# IGF2BP2, Insulin like growth factor 2 mRNA binding protein 2 in Bos taurus [E1BFI4]

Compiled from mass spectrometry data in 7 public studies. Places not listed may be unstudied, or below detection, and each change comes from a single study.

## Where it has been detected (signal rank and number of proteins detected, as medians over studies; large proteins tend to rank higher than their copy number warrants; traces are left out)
- 4-6 cell embryo: no. 600 of 1600 (1 study)
- endometrial epithelial cells: no. 640 of 1700 (1 study)
- 8-12 cell embryo: no. 620 of 1600 (1 study)
- embryo: no. 1100 of 1700 (1 study)
- MDBK cells: no. 1500 of 3100 (1 study)
- MDBK cells (Bos taurus with Caprine alphaherpesvirus 1): no. 1600 of 3100 (1 study)
- rumen epithelium: no. 1900 of 3000 (1 study)
- myoblasts: no. 2600 of 4800 (1 study)
- kidney: no. 3300 of 5200 (1 study)

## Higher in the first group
- primary bovine myoblast lines derived from skeletal muscle and expanded in culture; conventional differentiation medium vs undifferentiated myoblasts in myoblast medium: 1.7× (n=2)